CAPN6 (Calpain-6) in Bos taurus

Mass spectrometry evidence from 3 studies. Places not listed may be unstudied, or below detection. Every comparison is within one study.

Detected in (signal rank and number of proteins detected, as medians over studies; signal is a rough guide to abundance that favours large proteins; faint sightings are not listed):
- arcuate nucleus — no. 2300 of 4300 (1 study)
- anterior pituitary — no. 2400 of 3800 (1 study)

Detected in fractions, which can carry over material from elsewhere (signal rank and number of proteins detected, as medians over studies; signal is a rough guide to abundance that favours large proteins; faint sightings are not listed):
- uterine fluid, extracellular vesicles — no. 550 of 2100 (1 study)

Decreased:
- anterior pituitary gland of 21-week-old Angus heifer calves; high plane of nutrition vs moderate plane of nutrition: 1.6× (n=12)